Proteome of Escherichia coli clinical isolate MS14387 after 2 h in RPMI 1640 medium [1-232 of 1856]

Cells of the clinical E. coli isolate MS14387 were grown overnight in lysogeny broth, transferred to RPMI 1640 medium and shaken at 37 °C for 2 h. RPMI is a defined tissue-culture medium, used here as the comparison for exposure to human serum. Whole-cell proteins were quantified by SWATH mass spectrometry against a database built from this strain's genome.

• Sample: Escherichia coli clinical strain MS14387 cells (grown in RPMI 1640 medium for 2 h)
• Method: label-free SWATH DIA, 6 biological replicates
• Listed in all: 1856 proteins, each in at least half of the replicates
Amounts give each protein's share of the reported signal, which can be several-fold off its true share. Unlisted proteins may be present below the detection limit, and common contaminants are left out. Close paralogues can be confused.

symbol	protein	abundance (%)
tufB	Elongation factor Tu 2	3.9
pflB	Formate acetyltransferase 1	3.4
groEL	Chaperonin GroEL	2.4
dps	DNA protection during starvation protein	2.2
grcA	Autonomous glycyl radical cofactor	1.5
gapA	Glyceraldehyde-3-phosphate dehydrogenase A	1.5
adhE	Bifunctional aldehyde-alcohol dehydrogenase AdhE	1.1
pgk	Phosphoglycerate kinase	1.1
dnaK	Chaperone protein DnaK	1
eno	Enolase	0.99
fusA	Elongation factor G	0.93
groES	Co-chaperonin GroES	0.91
gadB	Glutamate decarboxylase beta	0.89
crr	PTS system glucose-specific EIIA component	0.89
rplF	Large ribosomal subunit protein uL6	0.83
osmY	Osmotically-inducible protein Y	0.81
aceE	Pyruvate dehydrogenase E1 component	0.76
ahpC	Alkyl hydroperoxide reductase C	0.75
hupA	DNA-binding protein HU-alpha	0.7
glpK	Glycerol kinase	0.66
katG	Catalase-peroxidase	0.66
glyA	Serine hydroxymethyltransferase	0.65
ompA	Outer membrane protein A	0.63
tsf	Elongation factor Ts	0.63
clpB	Chaperone protein ClpB	0.62
mdh	Malate dehydrogenase	0.61
rplB	Large ribosomal subunit protein uL2	0.61
hns	DNA-binding protein H-NS	0.6
aceF	Dihydrolipoyllysine-residue acetyltransferase component of pyruvate dehydrogenase complex	0.59
gadA	Glutamate decarboxylase alpha	0.59
rplO	Large ribosomal subunit protein uL15	0.55
fbaA	Fructose-bisphosphate aldolase class 2	0.54
rplA	Large ribosomal subunit protein uL1	0.52
rpoB	DNA-directed RNA polymerase subunit beta	0.52
hchA	Protein/nucleic acid deglycase 1	0.51
rpoC	DNA-directed RNA polymerase subunit beta'	0.51
aspA	Aspartate ammonia-lyase	0.49
tig	Trigger factor	0.49
rplC	Large ribosomal subunit protein uL3	0.48
tnaA	Tryptophanase	0.48
atpA	ATP synthase subunit alpha	0.48
purA	Adenylosuccinate synthetase	0.47
fbaB	Fructose-bisphosphate aldolase class 1	0.46
rplL	Large ribosomal subunit protein bL12	0.45
atpD	ATP synthase subunit beta	0.45
oppA	Periplasmic oligopeptide-binding protein OppA	0.45
rpsH	Small ribosomal subunit protein uS8	0.45
rpsA	Small ribosomal subunit protein bS1	0.44
deoB	Phosphopentomutase	0.43
lpdA	Dihydrolipoyl dehydrogenase	0.42
wrbA	NAD(P)H dehydrogenase (quinone)	0.42
sucB	Dihydrolipoyllysine-residue succinyltransferase component of 2-oxoglutarate dehydrogenase complex	0.41
rplI	Large ribosomal subunit protein bL9	0.41
rpsE	Small ribosomal subunit protein uS5	0.41
rplE	Large ribosomal subunit protein uL5	0.4
rpsD	Small ribosomal subunit protein uS4	0.4
acnB	Aconitate hydratase B	0.39
hupB	DNA-binding protein HU-beta	0.39
sodB	Superoxide dismutase [Fe]	0.37
rplD	Large ribosomal subunit protein uL4	0.37
rpoA	DNA-directed RNA polymerase subunit alpha	0.37
rplR	Large ribosomal subunit protein uL18	0.36
rpsG	Small ribosomal subunit protein uS7	0.36
fabI	Enoyl-[acyl-carrier-protein] reductase [NADH] FabI	0.36
yjbJ	UPF0337 protein YjbJ	0.35
icd	Isocitrate dehydrogenase [NADP]	0.34
fabB	3-oxoacyl-[acyl-carrier-protein] synthase 1	0.34
pta	Phosphate acetyltransferase	0.34
rplK	Large ribosomal subunit protein uL11	0.33
ycaC	Probable hydrolase YcaC	0.33
rpsJ	Small ribosomal subunit protein uS10	0.32
ptsI	Phosphoenolpyruvate-protein phosphotransferase	0.32
pykF	Pyruvate kinase I	0.32
rplV	Large ribosomal subunit protein uL22	0.31
rpsF	Small ribosomal subunit protein bS6	0.3
rplQ	Large ribosomal subunit protein bL17	0.3
pykA	Pyruvate kinase II	0.3
sucC	Succinate--CoA ligase [ADP-forming] subunit beta	0.29
rpsT	Small ribosomal subunit protein bS20	0.28
flu	Antigen 43	0.28
ppa	Inorganic pyrophosphatase	0.28
deoD	Purine nucleoside phosphorylase DeoD-type	0.28
adk	Adenylate kinase	0.27
rpsC	Small ribosomal subunit protein uS3	0.27
rpsB	Small ribosomal subunit protein uS2	0.27
hdhA	7alpha-hydroxysteroid dehydrogenase	0.27
rplX	Large ribosomal subunit protein uL24	0.26
talB	Transaldolase B	0.26
gltA	Citrate synthase	0.26
kbp	Potassium binding protein Kbp	0.26
talA	Transaldolase A	0.26
acnA	Aconitate hydratase A	0.26
tpiA	Triosephosphate isomerase	0.26
prs	Ribose-phosphate pyrophosphokinase	0.26
gadC	Glutamate/gamma-aminobutyrate antiporter	0.25
ppsA	Phosphoenolpyruvate synthase	0.25
hyaB	Hydrogenase-1 large chain	0.24
rpsS	Small ribosomal subunit protein uS19	0.23
osmE	Osmotically-inducible putative lipoprotein OsmE	0.23
glnA	Glutamine synthetase	0.23
putA	Bifunctional protein PutA	0.23
cysK	Cysteine synthase A	0.22
rpsK	Small ribosomal subunit protein uS11	0.22
sucD	Succinate--CoA ligase [ADP-forming] subunit alpha	0.22
poxB	Pyruvate dehydrogenase [ubiquinone]	0.22
bfr	Bacterioferritin	0.22
glpQ	Glycerophosphodiester phosphodiesterase, periplasmic	0.22
ydfZ	Putative selenoprotein YdfZ	0.22
degP	Periplasmic serine endoprotease DegP	0.21
pnp	Polyribonucleotide nucleotidyltransferase	0.21
rpsR	Small ribosomal subunit protein bS18	0.21
htpG	Chaperone protein HtpG	0.2
tpx	Thiol peroxidase	0.2
ihfA	Integration host factor subunit alpha	0.2
rpsU	Small ribosomal subunit protein bS21	0.2
ridA	2-iminobutanoate/2-iminopropanoate deaminase	0.2
sucA	2-oxoglutarate dehydrogenase E1 component	0.19
ygiW	Protein YgiW	0.19
rpsL	Small ribosomal subunit protein uS12	0.18
uspA	Universal stress protein A	0.18
rplM	Large ribosomal subunit protein uL13	0.18
rpsP	Small ribosomal subunit protein bS16	0.18
rpmD	Large ribosomal subunit protein uL30	0.17
grxB	Glutaredoxin 2	0.17
frdA	Fumarate reductase flavoprotein subunit	0.17
sdhA	Succinate dehydrogenase flavoprotein subunit	0.17
manX	PTS system mannose-specific EIIAB component	0.17
pckA	Phosphoenolpyruvate carboxykinase (ATP)	0.17
narG	Respiratory nitrate reductase 1 alpha chain	0.17
ydgA	Protein YdgA	0.17
gnd	6-phosphogluconate dehydrogenase, decarboxylating	0.16
serS	Serine--tRNA ligase	0.16
gpmA	2,3-bisphosphoglycerate-dependent phosphoglycerate mutase	0.16
rplJ	Large ribosomal subunit protein uL10	0.16
tktA	Transketolase 1	0.16
lysU	Lysine--tRNA ligase, heat inducible	0.16
lon	Lon protease	0.16
rplU	Large ribosomal subunit protein bL21	0.16
tktB	Transketolase 2	0.15
asnB	Asparagine synthetase B [glutamine-hydrolyzing]	0.15
pgi	Glucose-6-phosphate isomerase	0.15
rplS	Large ribosomal subunit protein bL19	0.15
aspS	Aspartate--tRNA ligase	0.15
purC	Phosphoribosylaminoimidazole-succinocarboxamide synthase	0.15
rplY	Large ribosomal subunit protein bL25	0.15
trxA	Thioredoxin 1	0.15
hldD	ADP-L-glycero-D-manno-heptose-6-epimerase	0.15
rpsI	Small ribosomal subunit protein uS9	0.15
carB	Carbamoyl phosphate synthase large chain	0.14
alaS	Alanine--tRNA ligase	0.14
pliG	Inhibitor of g-type lysozyme	0.14
asnA	Aspartate--ammonia ligase	0.14
rpsO	Small ribosomal subunit protein uS15	0.14
rho	Transcription termination factor Rho	0.14
ftsZ	Cell division protein FtsZ	0.14
osmC	Peroxiredoxin OsmC	0.14
fkpA	FKBP-type peptidyl-prolyl cis-trans isomerase FkpA	0.14
purL	Phosphoribosylformylglycinamidine synthase	0.14
luxS	S-ribosylhomocysteine lyase	0.14
agp	Glucose-1-phosphatase	0.14
katE	Catalase HPII	0.13
yghA	Uncharacterized oxidoreductase YghA	0.13
skp	Chaperone protein Skp	0.13
cspE	Cold shock-like protein CspE	0.13
ettA	Energy-dependent translational throttle protein EttA	0.13
udp	Uridine phosphorylase	0.13
yqjD	Uncharacterized protein YqjD	0.13
rpsM	Small ribosomal subunit protein uS13	0.13
ptsH	Phosphocarrier protein HPr	0.13
pepD	Cytosol non-specific dipeptidase	0.13
ybjP	Uncharacterized lipoprotein YbjP	0.12
rplN	Large ribosomal subunit protein uL14	0.12
cydA	Cytochrome bd-I ubiquinol oxidase subunit 1	0.12
nuoG	NADH-quinone oxidoreductase subunit G	0.12
rbsB	Ribose import binding protein RbsB	0.12
aldB	Aldehyde dehydrogenase B	0.12
rplT	Large ribosomal subunit protein bL20	0.12
guaB	Inosine-5'-monophosphate dehydrogenase	0.12
mglB	D-galactose/methyl-galactoside binding periplasmic protein MglB	0.11
slyB	Outer membrane lipoprotein SlyB	0.11
pyrG	CTP synthase	0.11
pgl	6-phosphogluconolactonase	0.11
rpmG	Large ribosomal subunit protein bL33	0.11
glyS	Glycine--tRNA ligase beta subunit	0.11
ftsH	ATP-dependent zinc metalloprotease FtsH	0.11
sdhB	Succinate dehydrogenase iron-sulfur subunit	0.11
iadA	Isoaspartyl dipeptidase	0.11
ygdI	Uncharacterized lipoprotein YgdI	0.11
nusA	Transcription termination/antitermination protein NusA	0.11
purH	Bifunctional purine biosynthesis protein PurH	0.11
infB	Translation initiation factor IF-2	0.11
pfkA	ATP-dependent 6-phosphofructokinase isozyme 1	0.1
yggE	Uncharacterized protein YggE	0.1
ileS	Isoleucine--tRNA ligase	0.1
gcvP	Glycine dehydrogenase (decarboxylating)	0.1
rpmC	Large ribosomal subunit protein uL29	0.1
aspC	Aspartate aminotransferase	0.1
pepN	Aminopeptidase N	0.1
asnS	Asparagine--tRNA ligase	0.1
maeB	NADP-dependent malic enzyme	0.1
upp	Uracil phosphoribosyltransferase	0.1
guaA	GMP synthase [glutamine-hydrolyzing]	0.099
rpmB	Large ribosomal subunit protein bL28	0.098
ompR	DNA-binding dual transcriptional regulator OmpR	0.098
cspC	Cold shock-like protein CspC	0.097
acrA	Multidrug efflux pump subunit AcrA	0.097
ydgH	Protein YdgH	0.097
valS	Valine--tRNA ligase	0.097
nuoC	NADH-quinone oxidoreductase subunit C/D	0.097
thrS	Threonine--tRNA ligase	0.096
fliC	Flagellin	0.096
arcA	Aerobic respiration control protein ArcA	0.096
pgm	Phosphoglucomutase	0.095
ppiB	Peptidyl-prolyl cis-trans isomerase B	0.094
sseA	3-mercaptopyruvate sulfurtransferase	0.094
fabG	3-oxoacyl-[acyl-carrier-protein] reductase FabG	0.094
ilvC	Ketol-acid reductoisomerase (NADP(+))	0.093
grxC	Glutaredoxin 3	0.093
gcvH	Glycine cleavage system H protein	0.093
yfbU	UPF0304 protein YfbU	0.091
prlC	Oligopeptidase A	0.091
uspE	Universal stress protein E	0.09
pyrB	Aspartate carbamoyltransferase catalytic subunit	0.088
dapD	2,3,4,5-tetrahydropyridine-2,6-dicarboxylate N-succinyltransferase	0.088
dkgA	Methylglyoxal reductase DkgA	0.087
purB	Adenylosuccinate lyase	0.087
uspF	Universal stress protein F	0.086
gltI	Glutamate/aspartate import solute-binding protein	0.084
leuS	Leucine--tRNA ligase	0.084
rne	Ribonuclease E	0.084
dacC	D-alanyl-D-alanine carboxypeptidase DacC	0.084
glxK	Glycerate 3-kinase	0.084

EF-Tu, pyruvate formate-lyase and its cofactor GrcA, GroEL, Dps and glycolytic enzymes dominate. The fermentative alcohol dehydrogenase AdhE and the deglycase HchA also rank high.